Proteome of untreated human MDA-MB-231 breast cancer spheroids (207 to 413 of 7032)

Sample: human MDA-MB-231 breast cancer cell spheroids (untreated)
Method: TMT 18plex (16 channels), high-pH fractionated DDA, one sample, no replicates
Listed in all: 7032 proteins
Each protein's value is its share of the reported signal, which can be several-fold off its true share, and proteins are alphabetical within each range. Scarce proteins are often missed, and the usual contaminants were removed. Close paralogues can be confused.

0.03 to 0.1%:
3-ketoacyl-CoA thiolase, mitochondrial (ACAA2) [P42765]; Very long-chain specific acyl-CoA dehydrogenase, mitochondrial (ACADVL) [P49748]; Acetyl-CoA acetyltransferase, mitochondrial (ACAT1) [P24752]; Apoptotic chromatin condensation inducer in the nucleus (ACIN1) [Q9UKV3]; Cytoplasmic aconitate hydratase (ACO1) [P21399]; Aconitate hydratase, mitochondrial (ACO2) [Q99798]; Actin-related protein 3 (ACTR3) [P61158]; Adenosylhomocysteinase (AHCY) [P23526]; Protein AHNAK2 (AHNAK2) [Q8IVF2]; Adenylate kinase isoenzyme 1 (AK1) [P00568]; Aldo-keto reductase family 1 member C3 (AKR1C3) [P42330]; Aldehyde dehydrogenase, mitochondrial (ALDH2) [P05091]; Annexin A4 (ANXA4) [P09525]; AP-2 complex subunit alpha-1 (AP2A1) [O95782]; AP-3 complex subunit beta-1 (AP3B1) [O00203]; Adipocyte plasma membrane-associated protein (APMAP) [Q9HDC9]; Coatomer subunit delta (ARCN1) [P48444]; Actin-related protein 2/3 complex subunit 2 (ARPC2) [O15144]; Actin-related protein 2/3 complex subunit 3 (ARPC3) [O15145]; ATPase family AAA domain-containing protein 3A (ATAD3A) [Q9NVI7]; Atlastin-3 (ATL3) [Q6DD88].
Sodium/potassium-transporting ATPase subunit beta-1 (ATP1B1) [P05026]; Sarcoplasmic/endoplasmic reticulum calcium ATPase 2 (ATP2A2) [P16615]; eIF5-mimic protein 2 (BZW1) [Q7L1Q6]; Multifunctional protein CAD (CAD) [P27708]; Calcium/calmodulin-dependent protein kinase type II subunit delta (CAMK2D) [Q13557]; Cullin-associated NEDD8-dissociated protein 1 (CAND1) [Q86VP6]; Macrophage-capping protein (CAPG) [P40121]; Calpain-1 catalytic subunit (CAPN1) [P07384]; Caprin-1 (CAPRIN1) [Q14444]; T-complex protein 1 subunit beta (CCT2) [P78371]; T-complex protein 1 subunit zeta (CCT6A) [P40227]; T-complex protein 1 subunit eta (CCT7) [Q99832]; HLA class II histocompatibility antigen gamma chain (CD74) [P04233]; Chromodomain-helicase-DNA-binding protein 4 (CHD4) [Q14839]; Cytoskeleton-associated protein 5 (CKAP5) [Q14008]; Chloride intracellular channel protein 1 (CLIC1) [O00299]; Clathrin light chain A (CLTA) [P09496]; Clathrin light chain B (CLTB) [P09497]; Coatomer subunit beta (COPB1) [P53618]; Coatomer subunit beta' (COPB2) [P35606]; Coatomer subunit gamma-1 (COPG1) [Q9Y678].
Coronin-1C (CORO1C) [Q9ULV4]; Carboxypeptidase D (CPD) [O75976]; Oxygen-dependent coproporphyrinogen-III oxidase, mitochondrial (CPOX) [P36551]; Cold shock domain-containing protein E1 (CSDE1) [O75534]; Exportin-2 (CSE1L) [P55060]; Catenin alpha-1 (CTNNA1) [P35221]; Src substrate cortactin (CTTN) [Q14247]; Cullin-4B (CUL4B) [Q13620]; Aspartate--tRNA ligase, cytoplasmic (DARS1) [P14868]; Spliceosome RNA helicase DDX39B (DDX39B) [Q13838]; ATP-dependent RNA helicase DDX3X (DDX3X) [O00571]; ATP-dependent RNA helicase DHX15 (DHX15) [O43143]; Protein diaphanous homolog 1 (DIAPH1) [O60610]; Dihydrolipoyl dehydrogenase, mitochondrial (DLD) [P09622]; DnaJ homolog subfamily B member 1 (DNAJB1) [P25685]; Dihydropyrimidinase-related protein 2 (DPYSL2) [Q16555]; Dystonin (DST) [Q03001]; Enoyl-CoA hydratase, mitochondrial (ECHS1) [P30084]; Early endosome antigen 1 (EEA1) [Q15075]; Elongation factor 1-beta (EEF1B2) [P24534]; Eukaryotic translation initiation factor 2 subunit 3 (EIF2S3) [P41091].
Eukaryotic translation initiation factor 3 subunit E (EIF3E) [P60228]; Eukaryotic initiation factor 4A-III (EIF4A3) [P38919]; Eukaryotic translation initiation factor 4B (EIF4B) [P23588]; Eukaryotic translation initiation factor 4 gamma 2 (EIF4G2) [P78344]; Eukaryotic translation initiation factor 5B (EIF5B) [O60841]; Electron transfer flavoprotein subunit beta (ETFB) [P38117]; Peptidyl-prolyl cis-trans isomerase FKBP4 (FKBP4) [Q02790]; Flotillin-1 (FLOT1) [O75955]; Ferritin light chain (FTL) [P02792]; Far upstream element-binding protein 1 (FUBP1) [Q96AE4]; Glycine--tRNA ligase (GARS1) [P41250]; Trifunctional purine biosynthetic protein adenosine-3 (GART) [P22102]; Rab GDP dissociation inhibitor beta (GDI2) [P50395]; Glutamate dehydrogenase 1, mitochondrial (GLUD1) [P00367]; Golgin subfamily B member 1 (GOLGB1) [Q14789]; Glycerol-3-phosphate dehydrogenase, mitochondrial (GPD2) [P43304]; General transcription factor II-I (GTF2I) [P78347]; Histone H3.2 (H3C15) [Q71DI3]; Vigilin (HDLBP) [Q00341]; Hexokinase-1 (HK1) [P19367]; HLA class I histocompatibility antigen, A alpha chain (HLA-A) [P04439].
Heterogeneous nuclear ribonucleoprotein A1 (HNRNPA1) [P09651]; Heterogeneous nuclear ribonucleoprotein D0 (HNRNPD) [Q14103]; Heterogeneous nuclear ribonucleoprotein R (HNRNPR) [O43390]; Hydroxysteroid dehydrogenase-like protein 2 (HSDL2) [Q6YN16]; Heat shock protein 105 kDa (HSPH1) [Q92598]; Isoleucine--tRNA ligase, cytoplasmic (IARS1) [P41252]; Isoleucine--tRNA ligase, mitochondrial (IARS2) [Q9NSE4]; Cation-independent mannose-6-phosphate receptor (IGF2R) [P11717]; Interleukin enhancer-binding factor 2 (ILF2) [Q12905]; Inosine-5'-monophosphate dehydrogenase 2 (IMPDH2) [P12268]; Integrin beta-4 (ITGB4) [P16144]; Far upstream element-binding protein 2 (KHSRP) [Q92945]; Kinesin-1 heavy chain (KIF5B) [P33176]; Importin subunit beta-1 (KPNB1) [Q14974]; Leucine--tRNA ligase, cytoplasmic (LARS1) [Q9P2J5]; LIM and SH3 domain protein 1 (LASP1) [Q14847]; L-lactate dehydrogenase B chain (LDHB) [P07195]; Galectin-3-binding protein (LGALS3BP) [Q08380]; Lon protease homolog, mitochondrial (LONP1) [P36776]; Putative RNA-binding protein Luc7-like 2 (LUC7L2) [Q9Y383]; Core histone macro-H2A.1 (MACROH2A1) [O75367].
Melanoma-associated antigen D2 (MAGED2) [Q9UNF1]; DNA replication licensing factor MCM7 (MCM7) [P33993]; Malate dehydrogenase, cytoplasmic (MDH1) [P40925]; Malate dehydrogenase, mitochondrial (MDH2) [P40926]; Proliferation marker protein Ki-67 (MKI67) [P46013]; Protein LYRIC (MTDH) [Q86UE4]; Myosin-10 (MYH10) [P35580]; Unconventional myosin-Ic (MYO1C) [O00159]; Unconventional myosin-VI (MYO6) [Q9UM54]; N-alpha-acetyltransferase 15, NatA auxiliary subunit (NAA15) [Q9BXJ9]; Nicotinamide phosphoribosyltransferase (NAMPT) [P43490]; Nestin (NES) [P48681]; NAD(P) transhydrogenase, mitochondrial (NNT) [Q13423]; Vesicle-fusing ATPase (NSF) [P46459]; 2-oxoglutarate dehydrogenase complex component E1 (OGDH) [Q02218]; Obg-like ATPase 1 (OLA1) [Q9NTK5]; Proliferation-associated protein 2G4 (PA2G4) [Q9UQ80]; Poly(rC)-binding protein 1 (PCBP1) [Q15365]; Proliferating cell nuclear antigen (PCNA) [P12004]; Profilin-1 (PFN1) [P07737]; 6-phosphogluconate dehydrogenase, decarboxylating (PGD) [P52209].
Perilipin-3 (PLIN3) [O60664]; Plastin-3 (PLS3) [P13797]; Inorganic pyrophosphatase (PPA1) [Q15181]; Periplakin (PPL) [O60437]; Serine/threonine-protein phosphatase 2A 65 kDa regulatory subunit A alpha isoform (PPP2R1A) [P30153]; Glucosidase 2 subunit beta (PRKCSH) [P14314]; Proteasome subunit alpha type-1 (PSMA1) [P25786]; Proteasome subunit alpha type-4 (PSMA4) [P25789]; Proteasome subunit alpha type-7 (PSMA7) [O14818]; 26S proteasome regulatory subunit 6A (PSMC3) [P17980]; 26S proteasome non-ATPase regulatory subunit 1 (PSMD1) [Q99460]; 26S proteasome non-ATPase regulatory subunit 12 (PSMD12) [O00232]; 26S proteasome non-ATPase regulatory subunit 2 (PSMD2) [Q13200]; 26S proteasome non-ATPase regulatory subunit 6 (PSMD6) [Q15008]; Proteasome activator complex subunit 1 (PSME1) [Q06323]; Polypyrimidine tract-binding protein 1 (PTBP1) [P26599]; Glycogen phosphorylase, liver form (PYGL) [P06737]; Glutamine--tRNA ligase (QARS1) [P47897]; Ras-related protein Rab-14 (RAB14) [P61106]; Small ribosomal subunit protein RACK1 (RACK1) [P63244]; DNA repair protein RAD50 (RAD50) [Q92878].
E3 SUMO-protein ligase RanBP2 (RANBP2) [P49792]; Arginine--tRNA ligase, cytoplasmic (RARS1) [P54136]; Reticulocalbin-1 (RCN1) [Q15293]; Replication protein A 70 kDa DNA-binding subunit (RPA1) [P27694]; Large ribosomal subunit protein uL5 (RPL11) [P62913]; Large ribosomal subunit protein uL11 (RPL12) [P30050]; Large ribosomal subunit protein eL13 (RPL13) [P26373]; Large ribosomal subunit protein uL22 (RPL17) [P18621]; Large ribosomal subunit protein eL21 (RPL21) [P46778]; Large ribosomal subunit protein uL23 (RPL23A) [P62750]; Large ribosomal subunit protein eL24 (RPL24) [P83731]; Large ribosomal subunit protein uL30 (RPL7) [P18124]; Large ribosomal subunit protein uL2 (RPL8) [P62917]; Large ribosomal subunit protein uL10 (RPLP0) [P05388]; Dolichyl-diphosphooligosaccharide--protein glycosyltransferase subunit 1 (RPN1) [P04843]; Small ribosomal subunit protein eS10 (RPS10) [P46783]; Small ribosomal subunit protein uS17 (RPS11) [P62280]; Small ribosomal subunit protein uS15 (RPS13) [P62277]; Small ribosomal subunit protein uS5 (RPS2) [P15880]; Small ribosomal subunit protein eS4, X isoform (RPS4X) [P62701]; Succinate dehydrogenase [ubiquinone] flavoprotein subunit, mitochondrial (SDHA) [P31040].
Succinate dehydrogenase [ubiquinone] iron-sulfur subunit, mitochondrial (SDHB) [P21912]; Protein transport protein Sec31A (SEC31A) [O94979]; Septin-9 (SEPTIN9) [Q9UHD8]; SERPINE1 mRNA-binding protein 1 (SERBP1) [Q8NC51]; Serpin H1 (SERPINH1) [P50454]; Splicing factor 3B subunit 1 (SF3B1) [O75533]; SWI/SNF-related matrix-associated actin-dependent regulator of chromatin subfamily A member 5 (SMARCA5) [O60264]; Structural maintenance of chromosomes protein 1A (SMC1A) [Q14683]; Structural maintenance of chromosomes protein 2 (SMC2) [O95347]; Structural maintenance of chromosomes protein 3 (SMC3) [Q9UQE7]; U5 small nuclear ribonucleoprotein 200 kDa helicase (SNRNP200) [O75643]; Sulfide:quinone oxidoreductase, mitochondrial (SQOR) [Q9Y6N5]; Serrate RNA effector molecule homolog (SRRT) [Q9BXP5]; Serine/arginine-rich splicing factor 1 (SRSF1) [Q07955]; Serine/arginine-rich splicing factor 6 (SRSF6) [Q13247]; Stathmin (STMN1) [P16949]; FACT complex subunit SPT16 (SUPT16H) [Q9Y5B9]; Nesprin-2 (SYNE2) [Q8WXH0]; Threonine--tRNA ligase 1, cytoplasmic (TARS1) [P26639]; Treacle protein (TCOF1) [Q13428]; T-complex protein 1 subunit alpha (TCP1) [P17987].
Very-long-chain enoyl-CoA reductase (TECR) [Q9NZ01]; Testin (TES) [Q9UGI8]; Transferrin receptor protein 1 (TFRC) [P02786]; Thyroid hormone receptor-associated protein 3 (THRAP3) [Q9Y2W1]; Tight junction protein 2 (TJP2) [Q9UDY2]; Transmembrane protein 43 (TMEM43) [Q9BTV4]; Mitochondrial import receptor subunit TOM70 (TOMM70) [O94826]; DNA topoisomerase 2-alpha (TOP2A) [P11388]; Translationally-controlled tumor protein (TPT1) [P13693]; Transcription intermediary factor 1-beta (TRIM28) [Q13263]; Elongation factor Tu, mitochondrial (TUFM) [P49411]; Thioredoxin domain-containing protein 5 (TXNDC5) [Q8NBS9]; Regulator of nonsense transcripts 1 (UPF1) [Q92900]; Ubiquitin carboxyl-terminal hydrolase 9X (USP9X) [Q93008]; Vesicle-associated membrane protein-associated protein A (VAPA) [Q9P0L0]; Non-selective voltage-gated ion channel VDAC1 (VDAC1) [P21796]; Non-selective voltage-gated ion channel VDAC2 (VDAC2) [P45880]; Exportin-1 (XPO1) [O14980].